DCP1A, Decapping mRNA 1A in Chlorocebus sabaeus

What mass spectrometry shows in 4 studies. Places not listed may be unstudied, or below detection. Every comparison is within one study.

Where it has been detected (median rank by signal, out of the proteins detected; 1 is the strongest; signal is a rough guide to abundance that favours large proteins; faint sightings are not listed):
- Vero E6 cells	#2000 of 6100 (1 study)
- Vero E6 cells (Chlorocebus sabaeus with Severe acute respiratory syndrome coronavirus 2)	#1800 of 4400 (3 studies, 1500 to 2400)
- COS-7 cells	#4300 of 7900 (1 study)